# XPO5 Exportin 5, Gallus gallus [F1NBL6]

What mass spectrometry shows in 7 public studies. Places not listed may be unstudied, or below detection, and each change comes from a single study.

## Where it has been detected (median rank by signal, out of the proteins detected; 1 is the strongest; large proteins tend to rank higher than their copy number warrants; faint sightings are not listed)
midbrain	#250 of 5800 (1 study)
DT40 cells	#320 of 5100 (2 studies, 230 to 420)
chondrogenic micromass culture	#860 of 5900 (1 study)
brain	#1600 of 6300 (1 study)
bursa of Fabricius (Gallus gallus with Reticuloendotheliosis virus)	#1500 of 5600 (1 study)
liver	#2700 of 5300 (1 study)

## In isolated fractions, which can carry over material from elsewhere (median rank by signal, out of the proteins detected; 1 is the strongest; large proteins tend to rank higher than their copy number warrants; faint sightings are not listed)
DT40 cells, chromatin	#560 of 4200 (1 study)

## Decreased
chondrogenic micromass cultures from chicken embryonic limb bud chondroprogenitor cells; day 15 vs day 1 of chondrogenic culture: 2.4x (n=3)
chondrogenic micromass cultures from chicken embryonic limb bud chondroprogenitor cells; day 6 vs day 1 of chondrogenic culture: 1.8x (n=3)